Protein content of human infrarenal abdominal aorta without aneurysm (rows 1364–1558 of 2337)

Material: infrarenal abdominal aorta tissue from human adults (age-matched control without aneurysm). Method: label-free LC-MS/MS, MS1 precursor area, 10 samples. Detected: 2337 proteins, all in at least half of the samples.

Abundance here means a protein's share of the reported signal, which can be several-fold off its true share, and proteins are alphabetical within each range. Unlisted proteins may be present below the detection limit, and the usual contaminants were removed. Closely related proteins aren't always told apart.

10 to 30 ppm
Abl interactor 1 (ABI1); Activator of 90 kDa heat shock protein ATPase homolog 1 (AHSA1); AH receptor-interacting protein (AIP); Anoctamin-6 (ANO6); Acidic leucine-rich nuclear phosphoprotein 32 family member B (ANP32B); Aminopeptidase N (ANPEP); Apolipoprotein M (APOM); V-type proton ATPase subunit C 1 (ATP6V1C1); BAG family molecular chaperone regulator 3 (BAG3); Apoptosis regulator BAX (BAX); B-cell receptor-associated protein 29 (BCAP29); BRO1 domain-containing protein BROX (BROX); Bone marrow stromal antigen 2 (BST2); Chromobox protein homolog 3 (CBX3); Coiled-coil domain-containing protein 6 (CCDC6); CCN family member 3 (CCN3); Cadherin-11 (CDH11); CDP-diacylglycerol--inositol 3-phosphatidyltransferase (CDIPT); CDK5 regulatory subunit-associated protein 3 (CDK5RAP3); Carbohydrate sulfotransferase 14 (CHST14); CDGSH iron-sulfur domain-containing protein 1 (CISD1); Chymase (CMA1); CB1 cannabinoid receptor-interacting protein 1 (CNRIP1); Probable serine carboxypeptidase CPVL (CPVL); Exportin-2 (CSE1L); Cullin-3 (CUL3); ATP-dependent RNA helicase DDX19B (DDX19B); Probable ATP-dependent RNA helicase DDX5 (DDX5).
Dihydrolipoyllysine-residue acetyltransferase component of pyruvate dehydrogenase complex, mitochondrial (DLAT); Dystrobrevin (DTNA); Enoyl-CoA delta isomerase 1, mitochondrial (ECI1); Eukaryotic translation initiation factor 3 subunit B (EIF3B); Eukaryotic translation initiation factor 3 subunit C-like protein (EIF3CL); Eukaryotic translation initiation factor 3 subunit L (EIF3L); Eukaryotic translation initiation factor 4 gamma 1 (EIF4G1); Elongin-B (ELOB); Echinoderm microtubule-associated protein-like 1 (EML1); Constitutive coactivator of PPAR-gamma-like protein 1 (FAM120A); Protein FAM162A (FAM162A); Fibroleukin (FGL2); Peptidyl-prolyl cis-trans isomerase FKBP4 (FKBP4); Fructosamine-3-kinase (FN3K); Protein farnesyltransferase/geranylgeranyltransferase type-1 subunit alpha (FNTA); Tissue alpha-L-fucosidase (FUCA1); FYVE and coiled-coil domain-containing protein 1 (FYCO1); Glycine--tRNA ligase (GARS1); GDP-L-fucose synthase (GFUS); Gamma-glutamylcyclotransferase (GGCT); Golgi-associated plant pathogenesis-related protein 1 (GLIPR2); Mannose-1-phosphate guanylyltransferase catalytic subunit beta (GMPPB); Guanine nucleotide-binding protein G(o) subunit alpha (GNAO1); Phospholipid hydroperoxide glutathione peroxidase GPX4 (GPX4); Eukaryotic peptide chain release factor GTP-binding subunit ERF3A (GSPT1); Glutathione S-transferase Mu 5 (GSTM5); PTB domain-containing engulfment adapter protein 1 (GULP1); Histone H1.5 (H1-5).
Histone H2B type 1-J (H2BC11); GDH/6PGL endoplasmic bifunctional protein (H6PD); Hyaluronan and proteoglycan link protein 3 (HAPLN3); Beta-hexosaminidase (HEXA); Hepatocyte growth factor-regulated tyrosine kinase substrate (HGS); Adenosine 5'-monophosphoramidase HINT2 (HINT2); Heterogeneous nuclear ribonucleoprotein A0 (HNRNPA0); Peroxisomal multifunctional enzyme type 2 (HSD17B4); Hydroxysteroid dehydrogenase-like protein 2 (HSDL2); Heat shock protein beta-8 (HSPB8); Putative hydroxypyruvate isomerase (HYI); Immunoglobulin heavy variable 3-48 (IGHV3-48); Immunoglobulin lambda variable 7-43 (IGLV7-43); Isochorismatase domain-containing protein 1 (ISOC1); Integrin alpha-5 (ITGA5); Inosine triphosphate pyrophosphatase (ITPA); Junction plakoglobin (JUP); Lysine--tRNA ligase (KARS1); Keratin, type II cytoskeletal 8 (KRT8); Trans-3-hydroxy-L-proline dehydratase (L3HYPDH); Glutathione S-transferase LANCL1 (LANCL1); Leucine--tRNA ligase, cytoplasmic (LARS1); Left-right determination factor 2 (LEFTY2); LIM and calponin homology domains-containing protein 1 (LIMCH1); Protein lin-7 homolog C (LIN7C); Apolipoprotein(a) (LPA); U6 snRNA-associated Sm-like protein LSm2 (LSM2); U6 snRNA-associated Sm-like protein LSm6 (LSM6).
Mesencephalic astrocyte-derived neurotrophic factor (MANF); Amine oxidase [flavin-containing] A (MAOA); Methionine--tRNA ligase, cytoplasmic (MARS1); Methionine adenosyltransferase 2 subunit beta (MAT2B); Myoglobin (MB); Malectin (MLEC); Mannose-6-phosphate isomerase (MPI); Methionine-R-sulfoxide reductase B3 (MSRB3); Neural cell adhesion molecule 1 (NCAM1); NADH dehydrogenase [ubiquinone] 1 alpha subcomplex subunit 5 (NDUFA5); Non-POU domain-containing octamer-binding protein (NONO); Olfactomedin-like protein 1 (OLFML1); Bifunctional phosphoribosylaminoimidazole carboxylase/phosphoribosylaminoimidazole succinocarboxamide synthetase (PAICS); Poly [ADP-ribose] polymerase 1 (PARP1); Protein PBDC1 (PBDC1); Pyruvate dehydrogenase E1 component subunit alpha, somatic form, mitochondrial (PDHA1); Prefoldin subunit 1 (PFDN1); Phospholipase A-2-activating protein (PLAA); Protein PML (PML); Paraoxonase 2, isoform CRA_a (PON2); Inorganic pyrophosphatase 2, mitochondrial (PPA2); Protein phosphatase inhibitor 2 (PPP1R2); Protein phosphatase 3 catalytic subunit alpha (PPP3CA); Saposin-D (PSAP); 26S proteasome non-ATPase regulatory subunit 12 (PSMD12); 26S proteasome non-ATPase regulatory subunit 8 (PSMD8); Focal adhesion kinase 1 (PTK2); Peroxidasin homolog (PXDN).
Apoptosis-associated speck-like protein containing a CARD (PYCARD); Rab11 family-interacting protein 5 (RAB11FIP5); Ras-related protein Rab-8A (RAB8A); Ras-related protein Ral-B (RALB); Rap1 GTPase-GDP dissociation stimulator 1 (RAP1GDS1); Reticulocalbin-2 (RCN2); Large ribosomal subunit protein eL20 (RPL18A); Large ribosomal subunit protein eL31 (RPL31); Small ribosomal subunit protein eS24 (RPS24); Ras-related protein R-Ras2 (RRAS2); RuvB-like 1 (RUVBL1); RuvB-like 2 (RUVBL2); SUMO-activating enzyme subunit 1 (SAE1); Protein Z-dependent protease inhibitor (SERPINA10); Plasma serine protease inhibitor (SERPINA5); Plasminogen activator inhibitor 1 (SERPINE1); Histone-lysine N-methyltransferase SETD7 (SETD7); Synaptosomal-associated protein 23 (SNAP23); Signal recognition particle 14 kDa protein (SRP14); Serine/threonine-protein kinase 38-like (STK38L); Syntaxin-binding protein 3 (STXBP3); Protein SGT1 homolog (SUGT1); SUN domain-containing protein 2 (SUN2); Synaptogyrin-2 (SYNGR2); TAR DNA-binding protein 43 (TARDBP); Threonine--tRNA ligase 1, cytoplasmic (TARS1); Transcription elongation factor A protein-like 3 (TCEAL3); TIP41-like protein (TIPRL).
Transmembrane protein 205 (TMEM205); Mitochondrial import receptor subunit TOM70 (TOMM70); TRIO and F-actin-binding protein (TRIOBP); Thioredoxin domain-containing protein 12 (TXNDC12); NEDD8-activating enzyme E1 catalytic subunit (UBA3); UBX domain-containing protein 6 (UBXN6); Ubiquitin carboxyl-terminal hydrolase isozyme L3 (UCHL3); Cytochrome b-c1 complex subunit 7 (UQCRB); Cytochrome b-c1 complex subunit Rieske, mitochondrial (UQCRFS1); V-set and immunoglobulin domain-containing protein 4 (VSIG4); Actin nucleation-promoting factor WASL (WASL); Synaptobrevin homolog YKT6 (YKT6).

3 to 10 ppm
Acyl-coenzyme A thioesterase 13 (ACOT13); Allograft inflammatory factor 1 (AIF1); Cytosolic 10-formyltetrahydrofolate dehydrogenase (ALDH1L1); BolA-like protein 2 (BOLA2); Transcription factor BTF3 (BTF3); Phosphatidate cytidylyltransferase 2 (CDS2); Coatomer subunit epsilon (COPE); Procathepsin L (CTSL); Cathepsin S (CTSS); 2'-deoxynucleoside 5'-phosphate N-hydrolase 1 (DNPH1); Desmoplakin (DSP); Cytoplasmic dynein 1 light intermediate chain 1 (DYNC1LI1); Epidermal growth factor receptor substrate 15 (EPS15); Epidermal growth factor receptor kinase substrate 8 (EPS8); Protein FAM3C (FAM3C); Protein FMC1 homolog (FMC1); Polypeptide N-acetylgalactosaminyltransferase 2 (GALNT2); Lysosomal acid glucosylceramidase (GBA1); Signal peptide peptidase (HM13); Ragulator complex protein LAMTOR5 (LAMTOR5); Malignant T-cell-amplified sequence 1 (MCTS1); Unconventional myosin-Ie (MYO1E); Nicastrin (NCSTN); Protein NDRG2 (NDRG2); NADH dehydrogenase [ubiquinone] 1 alpha subcomplex subunit 9, mitochondrial (NDUFA9); Nuclear pore membrane glycoprotein 210-like (NUP210L); Ornithine aminotransferase, mitochondrial (OAT); Optineurin (OPTN); Oxidation resistance protein 1 (OXR1); NADPH--cytochrome P450 reductase (POR).
Calcineurin subunit B type 1 (PPP3R1); 26S proteasome regulatory subunit 6B (PSMC4); Ras-related protein Rab-27A (RAB27A); Arginine--tRNA ligase, cytoplasmic (RARS1); Replication protein A 14 kDa subunit (RPA3); Small ribosomal subunit protein uS7 (RPS5); Protein SEC13 homolog (SEC13); Superkiller complex protein 8 (SKIC8); C-Jun-amino-terminal kinase-interacting protein 4 (SPAG9); Protein phosphatase Slingshot homolog 3 (SSH3); Metalloreductase STEAP4 (STEAP4); 182 kDa tankyrase-1-binding protein (TNKS1BP1); E3 ubiquitin-protein ligase TRIM47 (TRIM47).